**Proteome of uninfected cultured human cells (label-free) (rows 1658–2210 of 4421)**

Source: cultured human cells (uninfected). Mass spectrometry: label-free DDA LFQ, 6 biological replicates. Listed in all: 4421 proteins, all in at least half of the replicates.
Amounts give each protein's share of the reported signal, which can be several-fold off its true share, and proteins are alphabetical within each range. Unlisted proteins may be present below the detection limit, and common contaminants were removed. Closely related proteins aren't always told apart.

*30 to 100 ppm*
Gene name	Protein
AARS2	Alanine--tRNA ligase, mitochondrial
ABI1	Abl interactor 1
ACADSB	Short/branched chain specific acyl-CoA dehydrogenase, mitochondrial
ACOT13	Acyl-coenzyme A thioesterase 13
ACOT2	Acyl-coenzyme A thioesterase 2, mitochondrial
ACSL3	Fatty acid CoA ligase Acsl3
ACSL4	Long-chain-fatty-acid--CoA ligase 4
ACTL6A	Actin-like protein 6A
ADISSP	Adipose-secreted signaling protein
ADK	Adenosine kinase
AGL	Glycogen debranching enzyme
AKAP8	A-kinase anchor protein 8
AKAP8L	A-kinase anchor protein 8-like
AKT1S1	Proline-rich AKT1 substrate 1
ALCAM	CD166 antigen
ALDOC	Fructose-bisphosphate aldolase C
ANAPC7	Anaphase-promoting complex subunit 7
ANKHD1	Ankyrin repeat and KH domain-containing protein 1
ANKLE2	Ankyrin repeat and LEM domain-containing protein 2
AP2A1	AP-2 complex subunit alpha-1
AP2M1	AP-2 complex subunit mu
APOOL	MICOS complex subunit MIC27
APPL1	DCC-interacting protein 13-alpha
ARF5	ADP-ribosylation factor 5
ARFGAP2	ADP-ribosylation factor GTPase-activating protein 2
ARFIP1	Arfaptin-1
ARFIP2	Arfaptin-2
ARL3	ADP-ribosylation factor-like protein 3
ARMC6	Armadillo repeat-containing protein 6
ARPC5L	Actin-related protein 2/3 complex subunit 5-like protein
ASPH	Aspartyl/asparaginyl beta-hydroxylase
ATG3	Ubiquitin-like-conjugating enzyme ATG3
ATOX1	Copper transport protein ATOX1
ATP6V1D	V-type proton ATPase subunit D
ATXN10	Ataxin-10
AURKB	Aurora kinase B
BAG2	BAG family molecular chaperone regulator 2
BCKDHA	2-oxoisovalerate dehydrogenase subunit alpha, mitochondrial
BICD2	Protein bicaudal D homolog 2
BLM	RecQ-like DNA helicase BLM
BLMH	Bleomycin hydrolase
BLVRB	Flavin reductase (NADPH)
BPTF	Nucleosome-remodeling factor subunit BPTF
BUD31	Protein BUD31 homolog
C11orf98	Uncharacterized protein C11orf98
C1orf52	UPF0690 protein C1orf52
C9orf78	Splicing factor C9orf78
CADM1	Cell adhesion molecule 1
CAMK2D	Calcium/calmodulin-dependent protein kinase type II subunit delta
CAPNS1	Calpain small subunit 1
CAPZA2	F-actin-capping protein subunit alpha-2
CARM1	Histone-arginine methyltransferase CARM1
CBX8	Chromobox protein homolog 8
CCDC137	Coiled-coil domain-containing protein 137
CCDC22	Coiled-coil domain-containing protein 22
CCDC43	Coiled-coil domain-containing protein 43
CCDC97	Coiled-coil domain-containing protein 97
CCNB1	G2/mitotic-specific cyclin-B1
CD2AP	CD2-associated protein
CD99	CD99 antigen
CDK11B/CDK11A	Cyclin-dependent kinase 11B
CDK12	Cyclin-dependent kinase 12
CENPF	Centromere protein F
CHAMP1	Chromosome alignment-maintaining phosphoprotein 1
CHD1L	Chromodomain-helicase-DNA-binding protein 1-like
CHLSN	Protein cholesin
CHMP1A	Charged multivesicular body protein 1a
CHMP2B	Charged multivesicular body protein 2b
CHMP5	Charged multivesicular body protein 5
CHP1	Calcineurin B homologous protein 1
CIP2A	Protein CIP2A
CKAP2	Cytoskeleton-associated protein 2
CLASP2	CLIP-associating protein 2
CMAS	N-acylneuraminate cytidylyltransferase
CMC1	COX assembly mitochondrial protein homolog
CMTR1	Cap-specific mRNA (nucleoside-2'-O-)-methyltransferase 1
CNN2	Calponin-2
CNOT1	CCR4-NOT transcription complex subunit 1
COA4	Cytochrome c oxidase assembly factor 4 homolog, mitochondrial
COA6	Cytochrome c oxidase assembly factor 6 homolog
COASY	Bifunctional coenzyme A synthase
COMT	Catechol O-methyltransferase
COPS7A	COP9 signalosome complex subunit 7a
COX7A2	Cytochrome c oxidase subunit 7A2, mitochondrial
CPD	Carboxypeptidase D
CPNE1	Copine-1
CPSF2	Cleavage and polyadenylation specificity factor subunit 2
CPSF3	Cleavage and polyadenylation specificity factor subunit 3
CSK	Tyrosine-protein kinase CSK
CSRP2	Cysteine and glycine-rich protein 2
CSTF1	Cleavage stimulation factor subunit 1
CTCF	Transcriptional repressor CTCF
CTR9	RNA polymerase-associated protein CTR9 homolog
CUL3	Cullin-3
CUTA	Protein CutA
CWF19L1	CWF19-like protein 1
CWF19L2	CWF19-like protein 2
CYB5A	Cytochrome b5
CYB5B	Cytochrome b5 type B
CYFIP1	Cytoplasmic FMR1-interacting protein 1
CYP51A1	Lanosterol 14-alpha demethylase
CYRIB	CYFIP-related Rac1 interactor B
CZIB	CXXC motif containing zinc binding protein
DARS2	Aspartate--tRNA ligase, mitochondrial
DCTN3	Dynactin subunit 3
DCTN4	Dynactin subunit 4
DCUN1D5	DCN1-like protein 5
DDAH1	N(G),N(G)-dimethylarginine dimethylaminohydrolase 1
DDI2	Protein DDI1 homolog 2
DDRGK1	DDRGK domain-containing protein 1
DDX28	Probable ATP-dependent RNA helicase DDX28
DHRS4	Dehydrogenase/reductase SDR family member 4
DHX29	ATP-dependent RNA helicase DHX29
DHX38	Pre-mRNA-splicing factor ATP-dependent RNA helicase PRP16
DIMT1	Dimethyladenosine transferase
DNAAF5	Dynein axonemal assembly factor 5
DNAJB11	DnaJ homolog subfamily B member 11
DNAJC19	Mitochondrial import inner membrane translocase subunit TIM14
DOCK7	Dedicator of cytokinesis protein 7
DOHH	Deoxyhypusine hydroxylase
DPP3	Dipeptidyl peptidase 3
DPYSL4	Dihydropyrimidinase-related protein 4
DYNLL1	Dynein light chain 1, cytoplasmic
ECH1	Delta(3,5)-Delta(2,4)-dienoyl-CoA isomerase, mitochondrial
ECI1	Enoyl-CoA delta isomerase 1, mitochondrial
EIF2B1	Translation initiation factor eIF2B subunit alpha
EIF2B2	Translation initiation factor eIF2B subunit beta
EIF2B3	Translation initiation factor eIF2B subunit gamma
EIF2D	Eukaryotic translation initiation factor 2D
ELOA	Elongin-A
EMC1	ER membrane protein complex subunit 1
EMC2	ER membrane protein complex subunit 2
ENOPH1	Enolase-phosphatase E1
EPPK1	Epiplakin
ERAL1	GTPase Era, mitochondrial
ERO1A	ERO1-like protein alpha
ESYT2	Extended synaptotagmin-2
EXOSC8	Exosome complex component RRP43
EXOSC9	Exosome complex component RRP45
FAM3C	Protein FAM3C
FAM98A	Protein FAM98A
FDXR	NADPH:adrenodoxin oxidoreductase, mitochondrial
FECH	Ferrochelatase, mitochondrial
FHL1	Four and a half LIM domains protein 1
FKBP2	Peptidyl-prolyl cis-trans isomerase FKBP2
FLII	Protein flightless-1 homolog
FLOT1	Flotillin-1
FLYWCH2	FLYWCH family member 2
FOXK1	Forkhead box protein K1
FSAF1	40S small subunit processome assembly factor 1
FUNDC2	FUN14 domain-containing protein 2
GALK1	Galactokinase
GALNT2	Polypeptide N-acetylgalactosaminyltransferase 2
GAR1	H/ACA ribonucleoprotein complex subunit 1
GCC2	GRIP and coiled-coil domain-containing protein 2
GDI1	Rab GDP dissociation inhibitor alpha
GET3	ATPase GET3
GINS4	DNA replication complex GINS protein SLD5
GIPC1	PDZ domain-containing protein GIPC1
GLG1	Golgi apparatus protein 1
GLS	Glutaminase kidney isoform, mitochondrial
GNB2	Guanine nucleotide-binding protein G(I)/G(S)/G(T) subunit beta-2
GNG5	Guanine nucleotide-binding protein G(I)/G(S)/G(O) subunit gamma-5
GNS	N-acetylglucosamine-6-sulfatase
GOLGA2	Golgin subfamily A member 2
GOLGA3	Golgin subfamily A member 3
GOLIM4	Golgi integral membrane protein 4
GORASP2	Golgi reassembly-stacking protein 2
GPHN	Gephyrin
GSS	Glutathione synthetase
GSTM2	Glutathione S-transferase Mu 2
GTF3C4	General transcription factor 3C polypeptide 4
GTF3C5	General transcription factor 3C polypeptide 5
GTPBP10	GTP-binding protein 10
GYG1	Glycogenin-1
HACD3	Very-long-chain (3R)-3-hydroxyacyl-CoA dehydratase 3
HDDC3	Guanosine-3',5'-bis(diphosphate) 3'-pyrophosphohydrolase MESH1
HEATR1	HEAT repeat-containing protein 1
HEATR3	HEAT repeat-containing protein 3
HEBP2	Heme-binding protein 2
HEXB	Beta-hexosaminidase subunit beta
HEXIM1	Protein HEXIM1
HGH1	Protein HGH1 homolog
HGS	Hepatocyte growth factor-regulated tyrosine kinase substrate
HIBCH	3-hydroxyisobutyryl-CoA hydrolase, mitochondrial
HLA-B	HLA class I histocompatibility antigen, B alpha chain
HLTF	Helicase-like transcription factor
HMGA2	High mobility group protein HMGI-C
HMOX1	Heme oxygenase 1
HNRNPLL	Heterogeneous nuclear ribonucleoprotein L-like
HS1BP3	HCLS1-binding protein 3
HSD17B12	Very-long-chain 3-oxoacyl-CoA reductase
IDE	Insulin-degrading enzyme
IDH3G	Isocitrate dehydrogenase [NAD] subunit gamma, mitochondrial
IFT27	Intraflagellar transport protein 27 homolog
IGF2BP2	Insulin-like growth factor 2 mRNA-binding protein 2
IMP4	U3 small nucleolar ribonucleoprotein protein IMP4
IMPA1	Inositol monophosphatase 1
INCENP	Inner centromere protein
INTS7	Integrator complex subunit 7
IRGQ	Immunity-related GTPase family Q protein
ISG20L2	Interferon-stimulated 20 kDa exonuclease-like 2
ISY1	Pre-mRNA-splicing factor ISY1 homolog
IWS1	Protein IWS1 homolog
KDM1A	Lysine-specific histone demethylase 1A
KGD4	Alpha-ketoglutarate dehydrogenase component 4
KIF22	Kinesin-like protein KIF22
KIF2C	Kinesin-like protein KIF2C
KIFBP	KIF-binding protein
KNOP1	Lysine-rich nucleolar protein 1
KPNA4	Importin subunit alpha-3
KPNA6	Importin subunit alpha-7
KRT18	Keratin, type I cytoskeletal 18
LAMP1	Lysosome-associated membrane glycoprotein 1
LAMTOR3	Ragulator complex protein LAMTOR3
LAMTOR5	Ragulator complex protein LAMTOR5
LARS2	Leucine--tRNA ligase, mitochondrial
LASP1	LIM and SH3 domain protein 1
LEMD3	Inner nuclear membrane protein Man1
LEO1	RNA polymerase-associated protein LEO1
LIG3	DNA ligase 3
LIN28B	Protein lin-28 homolog B
LMAN2	Vesicular integral-membrane protein VIP36
LRBA	Lipopolysaccharide-responsive and beige-like anchor protein
LRRC40	Leucine-rich repeat-containing protein 40
LSM14A	Protein LSM14 homolog A
LSM7	U6 snRNA-associated Sm-like protein LSm7
LUC7L	Putative RNA-binding protein Luc7-like 1
LYPLA1	Acyl-protein thioesterase 1
LYRM7	Complex III assembly factor LYRM7
LZTFL1	Leucine zipper transcription factor-like protein 1
MACF1	Microtubule-actin cross-linking factor 1, isoforms 1/2/3/4/5
MAD1L1	Mitotic spindle assembly checkpoint protein MAD1
MAD2L1	Mitotic spindle assembly checkpoint protein MAD2A
MAGED1	Melanoma-associated antigen D1
MAK16	Protein MAK16 homolog
MAP2K1	Dual specificity mitogen-activated protein kinase kinase 1
MAP4K4	Mitogen-activated protein kinase kinase kinase kinase 4
MAP7	Ensconsin
MAX	Protein max
MBD1	Methyl-CpG-binding domain protein 1
MBNL1/MBNL2	Muscleblind-like protein 1
MCAT	Malonyl-CoA-acyl carrier protein transacylase, mitochondrial
MCRIP1	Mapk-regulated corepressor-interacting protein 1
MEPCE	7SK snRNA methylphosphate capping enzyme
MESD	LRP chaperone MESD
METTL3	N(6)-adenosine-methyltransferase catalytic subunit METTL3
MGME1	Mitochondrial genome maintenance exonuclease 1
MIA3	Transport and Golgi organization protein 1 homolog
MICOS10	MICOS complex subunit MIC10
MIEF1	Mitochondrial ribosome and complex I assembly factor AltMIEF1
MMAB	Corrinoid adenosyltransferase MMAB
MMGT1	ER membrane protein complex subunit 5
MOB1A/MOB1B	MOB kinase activator 1A
MOGS	Mannosyl-oligosaccharide glucosidase
MORF4L1	Mortality factor 4-like protein 1
MRFAP1	MORF4 family-associated protein 1
MRPL16	Large ribosomal subunit protein uL16m
MRPL23	Large ribosomal subunit protein uL23m
MRPL27	Large ribosomal subunit protein bL27m
MRPL30	Large ribosomal subunit protein uL30m
MRPL37	Large ribosomal subunit protein mL37
MRPL41	Large ribosomal subunit protein mL41
MRPL42	Large ribosomal subunit protein mL42
MRPL49	Large ribosomal subunit protein mL49
MRPL51	Large ribosomal subunit protein mL51
MRPS10	Small ribosomal subunit protein uS10m
MRPS12	Small ribosomal subunit protein uS12m
MRPS15	Small ribosomal subunit protein uS15m
MRPS2	Small ribosomal subunit protein uS2m
MRPS28	Small ribosomal subunit protein bS1m
MRPS30	Large ribosomal subunit protein mL65
MRPS33	Small ribosomal subunit protein mS33
MRPS6	Small ribosomal subunit protein bS6m
MRRF	Ribosome-recycling factor, mitochondrial
MSI2	RNA-binding protein Musashi homolog 2
MYG1	MYG1 exonuclease
MYL1/MYL3	Myosin light chain 1/3, skeletal muscle isoform
MYO6	Unconventional myosin-VI
NAPA	Alpha-soluble NSF attachment protein
NAXE	NAD(P)H-hydrate epimerase
NCAPG	Condensin complex subunit 3
NCBP2	Nuclear cap-binding protein subunit 2
NCBP3	Nuclear cap-binding protein subunit 3
NCLN	BOS complex subunit NCLN
NDRG3	Protein NDRG3
NDUFA10	NADH dehydrogenase [ubiquinone] 1 alpha subcomplex subunit 10, mitochondrial
NDUFA12	NADH dehydrogenase [ubiquinone] 1 alpha subcomplex subunit 12
NDUFA13	NADH dehydrogenase [ubiquinone] 1 alpha subcomplex subunit 13
NDUFAF3	NADH dehydrogenase [ubiquinone] 1 alpha subcomplex assembly factor 3
NDUFB11	NADH dehydrogenase [ubiquinone] 1 beta subcomplex subunit 11, mitochondrial
NDUFB3	NADH dehydrogenase [ubiquinone] 1 beta subcomplex subunit 3
NDUFB4	NADH dehydrogenase [ubiquinone] 1 beta subcomplex subunit 4
NDUFB6	NADH dehydrogenase [ubiquinone] 1 beta subcomplex subunit 6
NDUFS6	NADH dehydrogenase [ubiquinone] iron-sulfur protein 6, mitochondrial
NDUFS7	NADH dehydrogenase [ubiquinone] iron-sulfur protein 7, mitochondrial
NEK9	Serine/threonine-protein kinase Nek9
NELFA	Negative elongation factor A
NFS1	Cysteine desulfurase
NGDN	Neuroguidin
NIT2	Omega-amidase NIT2
NOC4L	Nucleolar complex protein 4 homolog
NOL11	Nucleolar protein 11
NOL6	Nucleolar protein 6
NOL9	Polynucleotide 5'-hydroxyl-kinase NOL9
NPLOC4	Nuclear protein localization protein 4 homolog
NRAS	GTPase NRas
NSDHL	Sterol-4-alpha-carboxylate 3-dehydrogenase, decarboxylating
NT5DC1	5'-nucleotidase domain-containing protein 1
NTMT1	N-terminal Xaa-Pro-Lys N-methyltransferase 1
NUDCD2	NudC domain-containing protein 2
NUDT11	Diphosphoinositol polyphosphate phosphohydrolase 3-beta
NUP133	Nuclear pore complex protein Nup133
NUP210	Nuclear pore membrane glycoprotein 210
NUP35	Nucleoporin NUP35
NUP43	Nucleoporin Nup43
NUP88	Nuclear pore complex protein Nup88
OGFR	Opioid growth factor receptor
OSBP	Oxysterol-binding protein 1
OXA1L	Mitochondrial inner membrane protein OXA1L
P3H1	Prolyl 3-hydroxylase 1
P4HA1	Prolyl 4-hydroxylase subunit alpha-1
PAFAH1B1	Platelet-activating factor acetylhydrolase IB subunit beta
PAK4	Serine/threonine-protein kinase PAK 4
PALS2	Protein PALS2
PAPOLA	Poly(A) polymerase alpha
PAPSS1	Bifunctional 3'-phosphoadenosine 5'-phosphosulfate synthase 1
PARN	Poly(A)-specific ribonuclease PARN
PAWR	PRKC apoptosis WT1 regulator protein
PBDC1	Protein PBDC1
PBK	Lymphokine-activated killer T-cell-originated protein kinase
PBRM1	Protein polybromo-1
PCBD1	Pterin-4-alpha-carbinolamine dehydratase
PCLAF	PCNA-associated factor
PCM1	Pericentriolar material 1 protein
PDCD10	Programmed cell death protein 10
PDE12	2',5'-phosphodiesterase 12
PDHX	Pyruvate dehydrogenase protein X component, mitochondrial
PDLIM5	PDZ and LIM domain protein 5
PDS5A	Sister chromatid cohesion protein PDS5 homolog A
PDS5B	Sister chromatid cohesion protein PDS5 homolog B
PDXDC1	Pyridoxal-dependent decarboxylase domain-containing protein 1
PDXK	Pyridoxal kinase
PDXP	Chronophin
PEF1	Peflin
PEPD	Xaa-Pro dipeptidase
PGM2	Phosphopentomutase
PHAX	Phosphorylated adapter RNA export protein
PHF3	PHD finger protein 3
PHIP	PH-interacting protein
PICALM	Phosphatidylinositol-binding clathrin assembly protein
PITPNA	Phosphatidylinositol transfer protein alpha isoform
PKN1	Serine/threonine-protein kinase N1
PLCG1	1-phosphatidylinositol 4,5-bisphosphate phosphodiesterase gamma-1
PLK1	Serine/threonine-protein kinase PLK1
PLPBP	Pyridoxal phosphate homeostasis protein
PMVK	Phosphomevalonate kinase
PNPO	Pyridoxine-5'-phosphate oxidase
POGZ	Pogo transposable element with ZNF domain
POLDIP2	Polymerase delta-interacting protein 2
POLR1E	DNA-directed RNA polymerase I subunit RPA49
POLR1G	DNA-directed RNA polymerase I subunit RPA34
POLR2D	DNA-directed RNA polymerase II subunit RPB4
POLR3A	DNA-directed RNA polymerase III subunit RPC1
POLR3E	DNA-directed RNA polymerase III subunit RPC5
POLRMT	DNA-directed RNA polymerase, mitochondrial
PPA2	Inorganic pyrophosphatase 2, mitochondrial
PPFIA1	Liprin-alpha-1
PPIL3	Peptidyl-prolyl cis-trans isomerase-like 3
PPP1CB	Serine/threonine-protein phosphatase PP1-beta catalytic subunit
PPP1R10	Serine/threonine-protein phosphatase 1 regulatory subunit 10
PPP1R2/PPP1R2B	Protein phosphatase inhibitor 2
PPP1R7	Protein phosphatase 1 regulatory subunit 7
PPP2R2A	Serine/threonine-protein phosphatase 2A 55 kDa regulatory subunit B alpha isoform
PPP4R2	Serine/threonine-protein phosphatase 4 regulatory subunit 2
PPT1	Palmitoyl-protein thioesterase 1
PRC1	Protein regulator of cytokinesis 1
PRCC	Proline-rich protein PRCC
PREB	Guanine nucleotide-exchange factor SEC12
PRKACA	cAMP-dependent protein kinase catalytic subunit alpha
PRKRA	Interferon-inducible double-stranded RNA-dependent protein kinase activator A
PRPSAP1	Phosphoribosyl pyrophosphate synthase-associated protein 1
PRRC1	Protein PRRC1
PRRC2B	Protein PRRC2B
PSAP	Prosaposin
PSMD14	26S proteasome non-ATPase regulatory subunit 14
PSMD8	26S proteasome non-ATPase regulatory subunit 8
PSME3IP1	PSME3-interacting protein
PSMF1	Proteasome inhibitor PI31 subunit
PSMG1	Proteasome assembly chaperone 1
PSPH	Phosphoserine phosphatase
PTCD3	Small ribosomal subunit protein mS39
PTGES2	Prostaglandin E synthase 2
PTMS	Parathymosin
PTRHD1	Putative peptidyl-tRNA hydrolase PTRHD1
PUM3	Pumilio homolog 3
PWP1	Periodic tryptophan protein 1 homolog
PYCR3	Pyrroline-5-carboxylate reductase 3
QDPR	Dihydropteridine reductase
QRICH1	Transcriptional regulator QRICH1
RAB11FIP1	Rab11 family-interacting protein 1
RAB13	Ras-related protein Rab-13
RAB14	Ras-related protein Rab-14
RAB2A	Ras-related protein Rab-2A
RAB3GAP1	Rab3 GTPase-activating protein catalytic subunit
RABEP1	Rab GTPase-binding effector protein 1
RADX	RPA-related protein RADX
RALA	Ras-related protein Ral-A
RANBP3	Ran-binding protein 3
RBIS	Ribosomal biogenesis factor
RBM12B	RNA-binding protein 12B
RBM19	Probable RNA-binding protein 19
RBM27	RNA-binding protein 27
REEP5	Receptor expression-enhancing protein 5
RELA	Transcription factor p65
REPS1	RalBP1-associated Eps domain-containing protein 1
REXO2	Oligoribonuclease, mitochondrial
REXO4	RNA exonuclease 4
RFC1	Replication factor C subunit 1
RFC3	Replication factor C subunit 3
RFC5	Replication factor C subunit 5
RHEB	GTP-binding protein Rheb
RIDA	2-iminobutanoate/2-iminopropanoate deaminase
RING1	E3 ubiquitin-protein ligase RING1
RNASEH2B	Ribonuclease H2 subunit B
RNASET2	Ribonuclease T2
RNF114	E3 ubiquitin-protein ligase RNF114
RNF138	E3 ubiquitin-protein ligase RNF138
RNGTT	mRNA-capping enzyme
ROCK1	Rho-associated protein kinase 1
ROCK2	Rho-associated protein kinase 2
RPIA	Ribose-5-phosphate isomerase
RPL36AL	Ribosomal protein eL42-like
RPP30	Ribonuclease P protein subunit p30
RPP38	Ribonuclease P protein subunit p38
RPRD2	Regulation of nuclear pre-mRNA domain-containing protein 2
RRM2	Ribonucleoside-diphosphate reductase subunit M2
RRP7A	Ribosomal RNA-processing protein 7 homolog A
RSF1	Remodeling and spacing factor 1
RTF1	RNA polymerase-associated protein RTF1 homolog
RTF2	Replication termination factor 2
RTN4	Reticulon-4
RUFY1	RUN and FYVE domain-containing protein 1
S100A11	Protein S100-A11
S100A13	Protein S100-A13
SAMHD1	Deoxynucleoside triphosphate triphosphohydrolase SAMHD1
SAP30BP	SAP30-binding protein
SCML2	Sex comb on midleg-like protein 2
SCO2	Protein SCO2 homolog, mitochondrial
SCOC	Short coiled-coil protein
SCRN1	Secernin-1
SDAD1	Protein SDA1 homolog
SDF2L1	Stromal cell-derived factor 2-like protein 1
SEC23A	Protein transport protein Sec23A
SEC61B	Protein transport protein Sec61 subunit beta
SEC62	Translocation protein SEC62
SEH1L	Nucleoporin SEH1
SEPHS1	Selenide, water dikinase 1
SEPTIN6	Septin-6
SH3BGRL	Adapter SH3BGRL
SH3GLB2	Endophilin-B2
SHMT1	Serine hydroxymethyltransferase, cytosolic
SIN3A	Paired amphipathic helix protein Sin3a
SLC25A24	Mitochondrial adenyl nucleotide antiporter SLC25A24
SLC27A4	Long-chain fatty acid transport protein 4
SLC35A4	SLC35A4 upstream open reading frame protein
SLC7A5	Large neutral amino acids transporter small subunit 1
SLX9	Ribosome biogenesis protein SLX9 homolog
SNAP23	Synaptosomal-associated protein 23
SNX1	Sorting nexin-1
SNX27	Sorting nexin-27
SPATS2L	SPATS2-like protein
SPC24	Kinetochore protein Spc24
SRA1	Steroid receptor RNA activator 1
SRP19	Signal recognition particle 19 kDa protein
STAM	Signal transducing adapter molecule 1
STEEP1	STING ER exit protein
STRBP	Spermatid perinuclear RNA-binding protein
STT3A	Dolichyl-diphosphooligosaccharide--protein glycosyltransferase subunit STT3A
STX4	Syntaxin-4
STX5	Syntaxin-5
SUGP2	SURP and G-patch domain-containing protein 2
SUMF2	Inactive C-alpha-formylglycine-generating enzyme 2
SUPT4H1	Transcription elongation factor SPT4
SUZ12	Polycomb protein SUZ12
TACC3	Transforming acidic coiled-coil-containing protein 3
TARS2	Threonine--tRNA ligase, mitochondrial
TBC1D4	TBC1 domain family member 4
TCF25	Ribosome quality control complex subunit TCF25
TECR	Very-long-chain enoyl-CoA reductase
TERF2IP	Telomeric repeat-binding factor 2-interacting protein 1
TES	Testin
TFIP11	Tuftelin-interacting protein 11
THOC2	THO complex subunit 2
TIA1	Cytotoxic granule associated RNA binding protein TIA1
TIMM10	Mitochondrial import inner membrane translocase subunit Tim10
TIMMDC1	Complex I assembly factor TIMMDC1, mitochondrial
TJP2	Tight junction protein 2
TK1	Thymidine kinase, cytosolic
TLE3	Transducin-like enhancer protein 3
TMEM263	Transmembrane protein 263
TMX1	Thioredoxin-related transmembrane protein 1
TOM1	Target of Myb1 membrane trafficking protein
TRAFD1	TRAF-type zinc finger domain-containing protein 1
TRIM25	E3 ubiquitin/ISG15 ligase TRIM25
TRIM33	E3 ubiquitin-protein ligase TRIM33
TRIP12	E3 ubiquitin-protein ligase TRIP12
TRIP6	Thyroid receptor-interacting protein 6
TRMT6	tRNA (adenine(58)-N(1))-methyltransferase non-catalytic subunit TRM6
TRUB1	Pseudouridylate synthase TRUB1
TTC9C	Tetratricopeptide repeat protein 9C
TUBA1C	Tubulin alpha-1C chain
TUBB4A	Tubulin beta-4A chain
TXNDC9	Thioredoxin domain-containing protein 9
UBA5	Ubiquitin-like modifier-activating enzyme 5
UBE2D3	Ubiquitin-conjugating enzyme E2 D3
UBL4A	Ubiquitin-like protein 4A
UBLCP1	Ubiquitin-like domain-containing CTD phosphatase 1
UBR4	E3 ubiquitin-protein ligase UBR4
UBR5	E3 ubiquitin-protein ligase UBR5
UBXN4	UBX domain-containing protein 4
UCK2	Uridine-cytidine kinase 2
UFD1	Ubiquitin recognition factor in ER-associated degradation protein 1
UGDH	UDP-glucose 6-dehydrogenase
UQCC2	Ubiquinol-cytochrome c reductase complex assembly factor 2
UROD	Uroporphyrinogen decarboxylase
USP39	Ubiquitin carboxyl-terminal hydrolase 39
UTP15	U3 small nucleolar RNA-associated protein 15 homolog
UTP20	Small subunit processome component 20 homolog
UTP6	U3 small nucleolar RNA-associated protein 6 homolog
VASP	Vasodilator-stimulated phosphoprotein
VPS35	Vacuolar protein sorting-associated protein 35
VPS4B	Vacuolar protein sorting-associated protein 4B
VTA1	Vacuolar protein sorting-associated protein VTA1 homolog
WASHC2A	WASH complex subunit 2A
WASL	Actin nucleation-promoting factor WASL
WDR48	WD repeat-containing protein 48
WDR70	WD repeat-containing protein 70
WDR74	WD repeat-containing protein 74
WDR82	WD repeat-containing protein 82
WNK1	Serine/threonine-protein kinase WNK1
WTAP	Pre-mRNA-splicing regulator WTAP
XAB2	Pre-mRNA-splicing factor SYF1
YARS2	Tyrosine--tRNA ligase, mitochondrial
YRDC	Threonylcarbamoyl-AMP synthase
YTHDC2	3'-5' RNA helicase YTHDC2
YTHDF3	YTH domain-containing family protein 3
YY1	Transcriptional repressor protein YY1
ZC3HAV1L	Zinc finger CCCH-type antiviral protein 1-like
ZMAT2	Zinc finger matrin-type protein 2
ZMPSTE24	CAAX prenyl protease 1 homolog
ZNF598	E3 ubiquitin-protein ligase ZNF598
ZNRD2	Protein ZNRD2